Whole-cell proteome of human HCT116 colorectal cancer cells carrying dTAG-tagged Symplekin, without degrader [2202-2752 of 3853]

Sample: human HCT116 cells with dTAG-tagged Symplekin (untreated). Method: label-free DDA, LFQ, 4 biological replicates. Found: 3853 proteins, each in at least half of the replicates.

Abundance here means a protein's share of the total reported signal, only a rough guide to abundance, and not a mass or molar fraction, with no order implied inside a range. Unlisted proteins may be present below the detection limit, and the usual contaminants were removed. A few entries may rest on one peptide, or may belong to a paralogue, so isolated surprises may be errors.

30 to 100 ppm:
  ATP-binding cassette sub-family D member 3 (ABCD3)
  ATP-binding cassette sub-family F member 3 (ABCF3)
  3-ketoacyl-CoA thiolase, peroxisomal (ACAA1)
  Acetyl-CoA carboxylase 1 (ACACA)
  Malonate--CoA ligase ACSF3, mitochondrial (ACSF3)
  Long-chain-fatty-acid--CoA ligase 4 (ACSL4)
  Acylphosphatase-1 (ACYP1)
  ADP-dependent glucokinase (ADPGK)
  ATPase family gene 2 protein homolog A (AFG2A)
  Glycogen debranching enzyme (AGL)
  Protein argonaute-2 (AGO2)
  Allograft inflammatory factor 1-like (AIF1L)
  Proline-rich AKT1 substrate 1 (AKT1S1)
  CD166 antigen (ALCAM)
  Aldehyde dehydrogenase family 16 member A1 (ALDH16A1)
  Alpha-1,3/1,6-mannosyltransferase ALG2 (ALG2)
  Rabankyrin-5 (ANKFY1)
  Ankyrin repeat and MYND domain-containing protein 2 (ANKMY2)
  Anillin (ANLN)
  AP-1 complex subunit mu-2 (AP1M2)
  AP-1 complex subunit sigma-3 (AP1S3)
  AP-2 complex subunit alpha-2 (AP2A2)
  AP-3 complex subunit mu-1 (AP3M1)
  ADP-ribosylation factor GTPase-activating protein 1 (ARFGAP1)
  Arfaptin-2 (ARFIP2)
  Rho GTPase-activating protein 12 (ARHGAP12)
  Rho guanine nucleotide exchange factor 1 (ARHGEF1)
  Rho guanine nucleotide exchange factor 2 (ARHGEF2)
  Rho guanine nucleotide exchange factor 7 (ARHGEF7)
  AT-rich interactive domain-containing protein 2 (ARID2)
  Armadillo repeat-containing protein 1 (ARMC1)
  Armadillo repeat-containing protein 6 (ARMC6)
  Damage-control phosphatase ARMT1 (ARMT1)
  Activating signal cointegrator 1 complex subunit 3 (ASCC3)
  Argininosuccinate synthase (ASS1)
  ATPase family AAA domain-containing protein 3B (ATAD3B)
  Endoplasmic reticulum transmembrane helix translocase (ATP13A1)
  V-type proton ATPase subunit E 1 (ATP6V1E1)
  V-type proton ATPase subunit F (ATP6V1F)
  V-type proton ATPase subunit H (ATP6V1H)
  BAG family molecular chaperone regulator 5 (BAG5)
  Breast cancer anti-estrogen resistance protein 1 (BCAR1)
  Branched-chain-amino-acid aminotransferase, mitochondrial (BCAT2)
  Bcl-2-like protein 13 (BCL2L13)
  Biogenesis of lysosome-related organelles complex 1 subunit 2 (BLOC1S2)
  3'(2'),5'-bisphosphate nucleotidase 1 (BPNT1)
  Integrator complex assembly factor BRAT1 (BRAT1)
  Bromodomain-containing protein 2 (BRD2)
  Bromodomain-containing protein 8 (BRD8)
  Ribosome biogenesis protein BRX1 homolog (BRIX1)
  Protein BUD31 homolog (BUD31)
  C11orf54
  Protein C10 (C12orf57)
  Uncharacterized protein C1orf122 (C1orf122)
  UPF0488 protein C8orf33 (C8orf33)
  Calcium/calmodulin-dependent protein kinase type II subunit delta (CAMK2D)
  Cell division cycle and apoptosis regulator protein 1 (CCAR1)
  Coiled-coil domain-containing protein 43 (CCDC43)
  Coiled-coil domain-containing protein 50 (CCDC50)
  Mitochondrial potassium channel (CCDC51)
  CD59 glycoprotein (CD59)
  CD63 antigen (CD63)
  CD81 antigen (CD81)
  Serine/threonine-protein kinase MRCK beta (CDC42BPB)
  Parafibromin (CDC73)
  CCAAT/enhancer-binding protein zeta (CEBPZ)
  Cilia- and flagella-associated protein 298 (CFAP298)
  Chromatin assembly factor 1 subunit B (CHAF1B)
  Chromosome alignment-maintaining phosphoprotein 1 (CHAMP1)
  Charged multivesicular body protein 4A (CHMP4A)
  Charged multivesicular body protein 5 (CHMP5)
  Chromatin accessibility complex protein 1 (CHRAC1)
  CBY1-interacting BAR domain-containing protein 1 (CIBAR1)
  Protein CIP2A (CIP2A)
  Creatine kinase U-type, mitochondrial (CKMT1A)
  CLIP-associating protein 1 (CLASP1)
  CAP-Gly domain-containing linker protein 1 (CLIP1)
  Cytochrome c oxidase assembly factor 3 homolog, mitochondrial (COA3)
  Cytochrome c oxidase assembly factor 6 homolog (COA6)
  Cytochrome c oxidase assembly factor 7 (COA7)
  Bifunctional coenzyme A synthase (COASY)
  COMM domain-containing protein 3 (COMMD3)
  COMM domain-containing protein 8 (COMMD8)
  COP9 signalosome complex subunit 7a (COPS7A)
  COP9 signalosome complex subunit 7b (COPS7B)
  Ubiquinone biosynthesis protein COQ9, mitochondrial (COQ9)
  Carboxypeptidase D (CPD)
  Copine-2 (CPNE2)
  Cleavage and polyadenylation specificity factor subunit 2 (CPSF2)
  Cleavage and polyadenylation specificity factor subunit 3 (CPSF3)
  Carnitine O-palmitoyltransferase 2, mitochondrial (CPT2)
  Cysteine-rich protein 2 (CRIP2)
  Cytokine receptor-like factor 3 (CRLF3)
  Cartilage-associated protein (CRTAP)
  Tyrosine-protein kinase CSK (CSK)
  Casein kinase I isoform delta (CSNK1D/CSNK1E)
  Cleavage stimulation factor subunit 1 (CSTF1)
  Beta-catenin-like protein 1 (CTNNBL1)
  Cullin-4A (CUL4A)
  Spliceosome-associated protein CWC15 homolog (CWC15)
  Spliceosome-associated protein CWC27 homolog (CWC27)
  Cytochrome b5 (CYB5A)
  Dystroglycan 1 (DAG1)
  Aspartate--tRNA ligase, mitochondrial (DARS2)
  Lipoamide acyltransferase component of branched-chain alpha-keto acid dehydrogenase complex, mitochondrial (DBT)
  DDB1- and CUL4-associated factor 7 (DCAF7)
  Dynactin subunit 3 (DCTN3)
  N(G),N(G)-dimethylarginine dimethylaminohydrolase 1 (DDAH1)
  Probable ATP-dependent RNA helicase DDX49 (DDX49)
  ATP-dependent RNA helicase DDX51 (DDX51)
  Probable ATP-dependent RNA helicase DDX52 (DDX52)
  ATP-dependent RNA helicase DDX55 (DDX55)
  Probable ATP-dependent RNA helicase DDX56 (DDX56)
  Differentially expressed in FDCP 6 homolog (DEF6)
  Sphingolipid delta(4)-desaturase DES1 (DEGS1)
  7-dehydrocholesterol reductase (DHCR7)
  Dehydrogenase/reductase SDR family member 4 (DHRS4/DHRS4L1)
  Pre-mRNA-splicing factor ATP-dependent RNA helicase DHX16 (DHX16)
  ATP-dependent DNA/RNA helicase DHX36 (DHX36)
  Pre-mRNA-splicing factor ATP-dependent RNA helicase PRP16 (DHX38)
  Dimethyladenosine transferase (DIMT1)
  H/ACA ribonucleoprotein complex subunit DKC1 (DKC1)
  Distal membrane-arm assembly complex protein 1 (DMAC1)
  DnaJ homolog subfamily C member 2 (DNAJC2)
  Dynamin-binding protein (DNMBP)
  Dedicator of cytokinesis protein 5 (DOCK5)
  Protein C-mannosyl-transferase DPY19L1 (DPY19L1)
  Desmoglein-2 (DSG2)
  Endothelin-converting enzyme 1 (ECE1)
  Delta(3,5)-Delta(2,4)-dienoyl-CoA isomerase, mitochondrial (ECH1)
  Ethylmalonyl-CoA decarboxylase (ECHDC1)
  Enoyl-CoA delta isomerase 2 (ECI2)
  Early endosome antigen 1 (EEA1)
  EH domain-binding protein 1-like protein 1 (EHBP1L1)
  Interferon-induced, double-stranded RNA-activated protein kinase (EIF2AK2)
  Translation initiation factor eIF2B subunit gamma (EIF2B3)
  Eukaryotic translation initiation factor 2D (EIF2D)
  ELMO domain-containing protein 2 (ELMOD2)
  Elongator complex protein 2 (ELP2)
  Elongator complex protein 3 (ELP3)
  ER membrane protein complex subunit 2 (EMC2)
  Endoplasmic reticulum membrane protein complex subunit 7 (EMC7)
  Echinoderm microtubule-associated protein-like 3 (EML3)
  Protein enabled homolog (ENAH)
  Endonuclease domain-containing 1 protein (ENDOD1)
  Epidermal growth factor receptor substrate 15-like 1 (EPS15L1)
  GTPase Era, mitochondrial (ERAL1)
  General transcription and DNA repair factor IIH helicase subunit XPD (ERCC2)
  Endoplasmic reticulum-Golgi intermediate compartment protein 2 (ERGIC2)
  Endoplasmic reticulum-Golgi intermediate compartment protein 3 (ERGIC3)
  ESF1 homolog (ESF1)
  Epithelial splicing regulatory protein 1 (ESRP1)
  Ethanolamine kinase 1 (ETNK1)
  Exosome complex component RRP4 (EXOSC2)
  Exosome complex component RRP40 (EXOSC3)
  Exosome complex component RRP41 (EXOSC4)
  Exosome complex component RRP45 (EXOSC9)
  FAS-associated factor 1 (FAF1)
  Protein FAM83G (FAM83G)
  Protein FAM91A1 (FAM91A1)
  Fanconi anemia group I protein (FANCI)
  Protocadherin Fat 1 (FAT1)
  Adrenodoxin, mitochondrial (FDX1)
  Fermitin family homolog 2 (FERMT2)
  Four and a half LIM domains protein 2 (FHL2)
  Pre-mRNA 3'-end-processing factor FIP1 (FIP1L1)
  Peptidyl-prolyl cis-trans isomerase FKBP10 (FKBP10)
  Peptidyl-prolyl cis-trans isomerase FKBP8 (FKBP8)
  Forkhead box protein K1 (FOXK1)
  Far upstream element-binding protein 3 (FUBP3)
  FUN14 domain-containing protein 2 (FUNDC2)
  Frataxin, mitochondrial (FXN)
  GA-binding protein alpha chain (GABPA)
  Cyclin-G-associated kinase (GAK)
  Guanidinoacetate N-methyltransferase (GAMT)
  Grancalcin (GCA)
  Glutamate--cysteine ligase catalytic subunit (GCLC)
  Growth hormone-inducible transmembrane protein (GHITM)
  GRB10-interacting GYF protein 2 (GIGYF2)
  Glutaredoxin-related protein 5, mitochondrial (GLRX5)
  Mannose-1-phosphate guanylyltransferase regulatory subunit alpha (GMPPA)
  Guanine nucleotide-binding protein G(i) subunit alpha-1 (GNAI1)
  GNB2L1
  Guanine nucleotide-binding protein-like 1 (GNL1)
  N-acetylglucosamine-6-sulfatase (GNS)
  Golgin subfamily A member 3 (GOLGA3)
  Gephyrin (GPHN)
  Glycogen synthase kinase-3 beta (GSK3B)
  General transcription factor IIE subunit 1 (GTF2E1)
  Transcription initiation factor IIE subunit beta (GTF2E2)
  General transcription factor 3C polypeptide 5 (GTF3C5)
  GTP-binding protein 10 (GTPBP10)
  Glycogen [starch] synthase, muscle (GYS1)
  Heme-binding protein 2 (HEBP2)
  Lymphoid-specific helicase (HELLS)
  3-hydroxyisobutyrate dehydrogenase, mitochondrial (HIBADH)
  Protein Hikeshi (HIKESHI)
  Huntingtin-interacting protein 1 (HIP1)
  Huntingtin-interacting protein 1-related protein (HIP1R)
  Hexokinase-2 (HK2)
  HLA class I histocompatibility antigen, alpha chain G (HLA-G)
  Heterogeneous nuclear ribonucleoprotein H2 (HNRNPH2)
  Heterogeneous nuclear ribonucleoprotein L-like (HNRNPLL)
  Heterogeneous nuclear ribonucleoprotein U-like protein 2 (HNRNPUL2)
  Histone PARylation factor 1 (HPF1)
  Inactive hydroxysteroid dehydrogenase-like protein 1 (HSDL1)
  Putative heat shock protein HSP 90-alpha A4 (HSP90AA4P)
  Heat shock 70 kDa protein 12A (HSPA12A)
  Heat shock 70 kDa protein 14 (HSPA14)
  E3 ubiquitin-protein ligase HUWE1 (HUWE1)
  Isopentenyl-diphosphate Delta-isomerase 1 (IDI1)
  Inhibitor of nuclear factor kappa-B kinase-interacting protein (IKBIP)
  NF-kappa-B essential modulator (IKBKG)
  Scaffold protein ILK (ILK)
  2-hydroxyacyl-CoA lyase 2 (ILVBL)
  Integrator complex subunit 14 (INTS14)
  Integrator complex subunit 5 (INTS5)
  Interferon regulatory factor 2-binding protein 1 (IRF2BP1)
  Interferon regulatory factor 2-binding protein 2 (IRF2BP2)
  Probable E3 ubiquitin-protein ligase IRF2BPL (IRF2BPL)
  E3 ubiquitin-protein ligase Itchy homolog (ITCH)
  Integrin alpha-2 (ITGA2)
  Inosine triphosphate pyrophosphatase (ITPA)
  Inositol 1,4,5-trisphosphate-gated calcium channel ITPR3 (ITPR3)
  E3 ubiquitin-protein ligase KCMF1 (KCMF1)
  BTB/POZ domain-containing protein KCTD5 (KCTD5)
  Lysine-specific histone demethylase 1A (KDM1A)
  Lysine-specific demethylase 2A (KDM2A)
  Alpha-ketoglutarate dehydrogenase component 4 (KGD4)
  Uncharacterized protein KIAA1143 (KIAA1143)
  Kinesin-like protein KIF11 (KIF11)
  Kinesin-like protein KIF21A (KIF21A)
  Kinesin-like protein KIF23 (KIF23)
  Kinesin-like protein KIF2A (KIF2A)
  Kinesin light chain 2 (KLC2)
  KRR1 small subunit processome component homolog (KRR1)
  Dolichyl-diphosphooligosaccharide--protein glycosyltransferase subunit KCP2 (KRTCAP2)
  Glutathione S-transferase LANCL1 (LANCL1)
  LanC-like protein 2 (LANCL2)
  La-related protein 7 (LARP7)
  Ribosomal biogenesis protein LAS1L (LAS1L)
  LEM domain-containing protein 2 (LEMD2)
  Phospholysine phosphohistidine inorganic pyrophosphate phosphatase (LHPP)
  DNA ligase 1 (LIG1)
  Lysophosphatidylcholine acyltransferase 1 (LPCAT1)
  Leucine-rich repeat-containing protein 40 (LRRC40)
  Leucine-rich repeat-containing protein 42 (LRRC42)
  Protein LSM14 homolog A (LSM14A)
  U6 snRNA-associated Sm-like protein LSm7 (LSM7)
  Protein LTV1 homolog (LTV1)
  Lysophospholipase-like protein 1 (LYPLAL1)
  Melanoma-associated antigen D2 (MAGED2)
  Dolichyl-diphosphooligosaccharide--protein glycosyltransferase subunit MAGT1 (MAGT1)
  m-AAA protease-interacting protein 1, mitochondrial (MAIP1)
  Mucosa-associated lymphoid tissue lymphoma translocation protein 1 (MALT1)
  Microtubule-associated protein 1S (MAP1S)
  Ensconsin (MAP7)
  Microtubule-associated protein tau (MAPT)
  Serine/threonine-protein kinase MARK2 (MARK2)
  Mitochondrial antiviral-signaling protein (MAVS)
  Methyl-CpG-binding domain protein 3 (MBD3)
  Midasin (MDN1)
  Mediator of RNA polymerase II transcription subunit 14 (MED14)
  12S rRNA N(4)-cytidine methyltransferase METTL15 (METTL15)
  Major facilitator superfamily domain-containing protein 10 (MFSD10)
  Glutathione S-transferase 3, mitochondrial (MGST3)
  MHC class I polypeptide-related sequence B (MICB)
  Migration and invasion enhancer 1 (MIEN1)
  Proliferation marker protein Ki-67 (MKI67)
  Myeloid leukemia factor 2 (MLF2)
  Mannose-6-phosphate isomerase (MPI)
  Myelin protein zero-like protein 1 (MPZL1)
  MRG/MORF4L-binding protein (MRGBP)
  Large ribosomal subunit protein uL16m (MRPL16)
  Large ribosomal subunit protein uL18m (MRPL18)
  Large ribosomal subunit protein bL20m (MRPL20)
  Large ribosomal subunit protein uL23m (MRPL23)
  Large ribosomal subunit protein bL28m (MRPL28)
  Large ribosomal subunit protein bL33m (MRPL33)
  Large ribosomal subunit protein mL48 (MRPL48)
  Large ribosomal subunit protein mL53 (MRPL53)
  Large ribosomal subunit protein mL54 (MRPL54)
  Large ribosomal subunit protein mL55 (MRPL55)
  Large ribosomal subunit protein bL9m (MRPL9)
  Small ribosomal subunit protein uS15m (MRPS15)
  Small ribosomal subunit protein mS25 (MRPS25)
  Small ribosomal subunit protein mS26 (MRPS26)
  Small ribosomal subunit protein mS31 (MRPS31)
  Small ribosomal subunit protein uS5m (MRPS5)
  RNA-binding protein Musashi homolog 2 (MSI2)
  NADH-ubiquinone oxidoreductase chain 4 (MT-ND4)
  Metastasis-associated protein MTA1 (MTA1)
  Mitochondrial fission process protein 1 (MTFP1/SEC14L2)
  Serine/threonine-protein kinase mTOR (MTOR)
  Poly(A) RNA polymerase, mitochondrial (MTPAP)
  Matrix-remodeling-associated protein 7 (MXRA7)
  Myeloid-associated differentiation marker (MYADM)
  Unconventional myosin-Ib (MYO1B)
  N-alpha-acetyltransferase 20 (NAA20)
  N-alpha-acetyltransferase 25, NatB auxiliary subunit (NAA25)
  Neuronal calcium sensor 1 (NCS1)
  Nicastrin (NCSTN)
  Nucleoporin NDC1 (NDC1)
  Nuclear distribution protein nudE homolog 1 (NDE1/NDEL1)
  NADH dehydrogenase [ubiquinone] 1 alpha subcomplex subunit 12 (NDUFA12)
  NADH dehydrogenase [ubiquinone] 1 alpha subcomplex assembly factor 3 (NDUFAF3)
  NADH dehydrogenase [ubiquinone] 1 beta subcomplex subunit 8, mitochondrial (NDUFB8)
  NDUFC2-KCTD14 readthrough (NDUFC2-KCTD14)
  NADH dehydrogenase [ubiquinone] iron-sulfur protein 5 (NDUFS5)
  Adaptin ear-binding coat-associated protein 1 (NECAP1)
  Negative elongation factor B (NELFB)
  Negative elongation factor C/D (NELFCD)
  Ribosome quality control complex subunit NEMF (NEMF)
  Nuclear factor 1 C-type (NFIC)
  Cysteine desulfurase (NFS1)
  NFU1 iron-sulfur cluster scaffold homolog, mitochondrial (NFU1)
  Omega-amidase NIT2 (NIT2)
  NF-kappa-B-repressing factor (NKRF)
  Neurolysin, mitochondrial (NLN)
  Nucleolar complex protein 4 homolog (NOC4L)
  Nucleolar MIF4G domain-containing protein 1 (NOM1)
  Nucleolar protein 14 (NOP14)
  Nucleolar protein 16 (NOP16)
  Nucleolar protein 56 (NOP56)
  Neuroplastin (NPTN)
  Nuclear receptor 2C2-associated protein (NR2C2AP)
  28S rRNA (cytosine-C(5))-methyltransferase (NSUN5)
  5'(3')-deoxyribonucleotidase, cytosolic type (NT5C)
  Nucleotide triphosphate diphosphatase NUDT15 (NUDT15)
  Nucleoporin NUP188 (NUP188)
  Nuclear pore complex protein Nup214 (NUP214)
  Occludin (OCLN)
  Prolyl 3-hydroxylase OGFOD1 (OGFOD1)
  UDP-N-acetylglucosamine--peptide N-acetylglucosaminyltransferase 110 kDa subunit (OGT)
  Dynamin-like GTPase OPA1, mitochondrial (OPA1)
  ORM1-like protein 1 (ORMDL1/ORMDL2)
  Oxysterol-binding protein 1 (OSBP)
  Prolyl 4-hydroxylase subunit alpha-1 (P4HA1)
  Protocadherin-11 X-linked (PCDH11X/PCDH11Y)
  PCNA-associated factor (PCLAF)
  Pericentriolar material 1 protein (PCM1)
  Choline-phosphate cytidylyltransferase A (PCYT1A)
  Protein RRP5 homolog (PDCD11)
  Programmed cell death protein 2 (PDCD2)
  Rod cGMP-specific 3',5'-cyclic phosphodiesterase subunit alpha (PDE6A)
  PDZ and LIM domain protein 2 (PDLIM2)
  Sister chromatid cohesion protein PDS5 homolog B (PDS5B)
  Astrocytic phosphoprotein PEA-15 (PEA15)
  Peroxisomal membrane protein PEX14 (PEX14)
  6-phosphogluconolactonase (PGLS)
  Pleckstrin homology-like domain family A member 2 (PHLDA2)
  Pleckstrin homology-like domain family B member 2 (PHLDB2)
  Phosphatidylinositol-binding clathrin assembly protein (PICALM)
  PITH domain-containing protein 1 (PITHD1)
  Serine/threonine-protein kinase N2 (PKN2)
  Plakophilin-3 (PKP3)
  1-phosphatidylinositol 4,5-bisphosphate phosphodiesterase gamma-2 (PLCG2)
  Multifunctional procollagen lysine hydroxylase and glycosyltransferase LH3 (PLOD3)
  Plexin-B2 (PLXNB2)
  Phosphomevalonate kinase (PMVK)
  GDP-fucose protein O-fucosyltransferase 1 (POFUT1)
  DNA polymerase alpha catalytic subunit (POLA1)
  DNA polymerase epsilon catalytic subunit A (POLE)
  DNA-directed RNA polymerase I subunit RPA2 (POLR1B)
  DNA-directed RNA polymerases I and III subunit RPAC2 (POLR1D)
  Nuclear envelope pore membrane protein POM 121C (POM121C/POM121)
  Protein O-mannose kinase (POMK)
  Serum paraoxonase/arylesterase 2 (PON2)
  Liprin-alpha-1 (PPFIA1)
  Phostensin (PPP1R18)
  Serine/threonine-protein phosphatase 2A 65 kDa regulatory subunit A beta isoform (PPP2R1B)
  Serine/threonine-protein phosphatase 2A 56 kDa regulatory subunit epsilon isoform (PPP2R5E)
  Serine/threonine-protein phosphatase 4 regulatory subunit 1 (PPP4R1)
  Serine/threonine-protein phosphatase 4 regulatory subunit 3A (PPP4R3A)
  Serine/threonine-protein phosphatase 6 regulatory subunit 1 (PPP6R1)
  Palmitoyl-protein thioesterase 1 (PPT1)
  Polyglutamine-binding protein 1 (PQBP1)
  Protein regulator of cytokinesis 1 (PRC1)
  DNA primase small subunit (PRIM1)
  DNA primase large subunit (PRIM2)
  5'-AMP-activated protein kinase subunit gamma-1 (PRKAG1)
  cAMP-dependent protein kinase type II-alpha regulatory subunit (PRKAR2A)
  Serine/threonine-protein kinase D2 (PRKD2)
  Interferon-inducible double-stranded RNA-dependent protein kinase activator A (PRKRA)
  Protein arginine N-methyltransferase 3 (PRMT3)
  Endothelial protein C receptor (PROCR)
  Mitochondrial ribonuclease P catalytic subunit (PRORP)
  Serine/threonine-protein kinase PRP4 homolog (PRP4K)
  Pre-mRNA-splicing factor 38B (PRPF38B)
  Phosphoribosyl pyrophosphate synthase-associated protein 1 (PRPSAP1)
  Proteasome activator complex subunit 4 (PSME4)
  Polypyrimidine tract-binding protein 3 (PTBP3)
  Inactive tyrosine-protein kinase 7 (PTK7)
  Protein tyrosine phosphatase type IVA 2 (PTP4A2/PTP4A1)
  Tyrosine-protein phosphatase non-receptor type 2 (PTPN2)
  Tyrosine-protein phosphatase non-receptor type 23 (PTPN23)
  Pseudouridine-5'-phosphatase (PUDP)
  Pseudouridylate synthase 7 homolog (PUS7)
  Periodic tryptophan protein 2 homolog (PWP2)
  Pyrroline-5-carboxylate reductase 3 (PYCR3)
  Dihydropteridine reductase (QDPR)
  Ras-related protein Rab-13 (RAB13)
  Rab-like protein 6 (RABL6)
  Double-strand-break repair protein rad21 homolog (RAD21)
  Retinoblastoma-binding protein 5 (RBBP5)
  Ribosomal biogenesis factor (RBIS)
  RNA-binding protein 28 (RBM28)
  Retinoid-binding protein 7 (RBP7)
  2-iminobutanoate/2-iminopropanoate deaminase (RIDA)
  E3 ubiquitin-protein ligase RING1 (RING1)
  Ribosomal oxygenase 2 (RIOX2)
  Regulator of microtubule dynamics protein 3 (RMDN3)
  E3 ubiquitin-protein ligase RNF126 (RNF126)
  E3 ubiquitin-protein ligase BRE1A (RNF20)
  mRNA cap guanine-N(7) methyltransferase (RNMT)
  RNA-binding protein with serine-rich domain 1 (RNPS1)
  Ribulose-phosphate 3-epimerase (RPE)
  RNA 3'-terminal phosphate cyclase (RTCA)
  Replication termination factor 2 (RTF2)
  RWD domain-containing protein 1 (RWDD1)
  Protein S100-A14 (S100A14)
  Deoxynucleoside triphosphate triphosphohydrolase SAMHD1 (SAMHD1)
  SR-related and CTD-associated factor 4 (SCAF4)
  Scavenger receptor class B member 1 (SCARB1)
  Lysosome membrane protein 2 (SCARB2)
  Short coiled-coil protein (SCOC)
  Retinoid-inducible serine carboxypeptidase (SCPEP1)
  SCY1-like protein 2 (SCYL2)
  Serine dehydratase-like (SDSL)
  Protein transport protein Sec24A (SEC24A)
  Protein transport protein Sec24B (SEC24B)
  Protein transport protein Sec24D (SEC24D)
  Translocation protein SEC62 (SEC62)
  Histone-lysine N-methyltransferase SETD7 (SETD7)
  Vesicle transport protein SFT2B (SFT2D2)
  SAGA-associated factor 29 (SGF29)
  SH2 domain-containing protein 4A (SH2D4A)
  Endophilin-B2 (SH3GLB2)
  Serine hydroxymethyltransferase, cytosolic (SHMT1)
  Sedoheptulokinase (SHPK)
  Sigma non-opioid intracellular receptor 1 (SIGMAR1)
  Paired amphipathic helix protein Sin3a (SIN3A)
  Histone RNA hairpin-binding protein (SLBP)
  Mitochondrial dicarboxylate carrier (SLC25A10)
  Mitochondrial 2-oxoglutarate/malate carrier protein (SLC25A11)
  Electrogenic aspartate/glutamate antiporter SLC25A13, mitochondrial (SLC25A13)
  Mitochondrial glutamate carrier 1 (SLC25A22)
  ADP/ATP translocase 1 (SLC25A4)
  Adenosine 3'-phospho 5'-phosphosulfate transporter 1 (SLC35B2)
  Kanadaptin (SLC4A1AP)
  Sodium bicarbonate cotransporter 3 (SLC4A7)
  Ribosome biogenesis protein SLX9 homolog (SLX9)
  Mothers against decapentaplegic homolog 4 (SMAD4)
  SWI/SNF-related matrix-associated actin-dependent regulator of chromatin subfamily A member 4 (SMARCA4)
  Nonsense-mediated mRNA decay factor SMG9 (SMG9)
  Sphingomyelin phosphodiesterase 4 (SMPD4)
  Protein-lysine N-trimethyltransferase SMYD5 (SMYD5)
  Synaptosomal-associated protein 29 (SNAP29)
  Vacuolar-sorting protein SNF8 (SNF8)
  Sorting nexin-1 (SNX1)
  Sorting nexin-12 (SNX12)
  Sorting nexin-18 (SNX18)
  Sorting nexin-27 (SNX27)
  Sorting nexin-5 (SNX5)
  Vinexin (SORBS3)
  Sperm-associated antigen 5 (SPAG5)
  Spermatogenesis-associated serine-rich protein 2 (SPATS2)
  Kunitz-type protease inhibitor 1 (SPINT1)
  Kunitz-type protease inhibitor 2 (SPINT2)
  SPRY domain-containing protein 7 (SPRYD7)
  Steroid receptor RNA activator 1 (SRA1)
  Proto-oncogene tyrosine-protein kinase Src (SRC)
  RNA polymerase II subunit A C-terminal domain phosphatase SSU72 (SSU72)
  Cohesin subunit SA-2 (STAG2)
  Signal transducing adapter molecule 1 (STAM)
  STAM-binding protein (STAMBP)
  Striatin (STRN)
  Striatin-4 (STRN4)
  Syntaxin-5 (STX5)
  SURP and G-patch domain-containing protein 2 (SUGP2)
  Sulfotransferase 1A1 (SULT1A1/SULT1A2/SULT1A4/…)
  Synaptojanin-2-binding protein (SYNJ2BP)
  SUZ RNA-binding domain-containing (SZRD1)
  Transforming acidic coiled-coil-containing protein 1 (TACC1)
  Transforming acidic coiled-coil-containing protein 3 (TACC3)
  Serine/threonine-protein kinase TAO1 (TAOK1)
  Deoxyribonuclease TATDN1 (TATDN1)
  TBC1 domain family member 15 (TBC1D15)
  Transducin beta-like protein 3 (TBL3)
  Telomeric repeat-binding factor 2 (TERF2)
  Alpha-globin transcription factor CP2 (TFCP2)
  THO complex subunit 2 (THOC2)
  THO complex subunit 3 (THOC3)
  tRNA (guanine(6)-N(2))-methyltransferase THUMP3 (THUMPD3)
  Fructose-2,6-bisphosphatase TIGAR (TIGAR)
  Mitochondrial import inner membrane translocase subunit Tim10 (TIMM10)
  Mitochondrial import inner membrane translocase subunit Tim21 (TIMM21)
  Transmembrane 9 superfamily member 3 (TM9SF3)
  Transmembrane 9 superfamily member 4 (TM9SF4)
  Bax inhibitor 1 (TMBIM6)
  Transmembrane emp24 domain-containing protein 1 (TMED1)
  Transmembrane protein 126A (TMEM126A)
  Toll-interacting protein (TOLLIP)
  Thiopurine S-methyltransferase (TPMT)
  Targeting protein for Xklp2 (TPX2)
  Trafficking protein particle complex subunit 5 (TRAPPC5)
  E3 ubiquitin-protein ligase TRIM33 (TRIM33)
  E3 ubiquitin-protein ligase TRIM47 (TRIM47)
  tRNA (guanine(26)-N(2))-dimethyltransferase (TRMT1)
  tRNA (adenine(58)-N(1))-methyltransferase non-catalytic subunit TRM6 (TRMT6)
  Pseudouridylate synthase TRUB1 (TRUB1)
  Thiosulfate:glutathione sulfurtransferase (TSTD1)
  TELO2-interacting protein 1 homolog (TTI1)
  Gamma-taxilin (TXLNG)
  NEDD8-activating enzyme E1 catalytic subunit (UBA3)
  Ubiquitin-like modifier-activating enzyme 5 (UBA5)
  Ubiquitin-conjugating enzyme E2 G1 (UBE2G1)
  Ubiquitin-conjugating enzyme E2 R2 (UBE2R2)
  Ubiquitin conjugation factor E4 B (UBE4B)
  Ubiquitin-like protein 4A (UBL4A)
  Putative E3 ubiquitin-protein ligase UBR7 (UBR7)
  Regulator of nonsense transcripts 2 (UPF2)
  Unhealthy ribosome biogenesis protein 2 homolog (URB2)
  Uroporphyrinogen decarboxylase (UROD)
  Ubiquitin carboxyl-terminal hydrolase 11 (USP11)
  Ubiquitin carboxyl-terminal hydrolase 15 (USP15)
  Ubiquitin carboxyl-terminal hydrolase 8 (USP8)
  Ubiquitin carboxyl-terminal hydrolase 9X (USP9X)
  Something about silencing protein 10 (UTP3)
  Vesicle-associated membrane protein 7 (VAMP7)
  WD repeat-containing protein 26 (WDR26)
  WD repeat-containing protein 3 (WDR3)
  WD repeat-containing protein 36 (WDR36)
  WD repeat-containing protein 43 (WDR43)
  WD repeat-containing protein 44 (WDR44)
  WD repeat-containing protein 5 (WDR5)
  WD repeat-containing protein 75 (WDR75)
  ATPase WRNIP1 (WRNIP1)
  Exportin-T (XPOT)
  Transcriptional coactivator YAP1 (YAP1)
  Endoribonuclease YbeY (YBEY)
  Protein YIPF4 (YIPF4)
  Splicing factor YJU2 (YJU2)
  YLP motif-containing protein 1 (YLPM1)
  Threonylcarbamoyl-AMP synthase (YRDC)
  Zinc finger CCCH domain-containing protein 14 (ZC3H14)
  Zinc finger protein-like 1 (ZFPL1)
  Zinc finger protein 593 (ZNF593)
  NFX1-type zinc finger-containing protein 1 (ZNFX1)
  Zinc finger protein ZPR1 (ZPR1)
  Zinc finger Ran-binding domain-containing protein 2 (ZRANB2)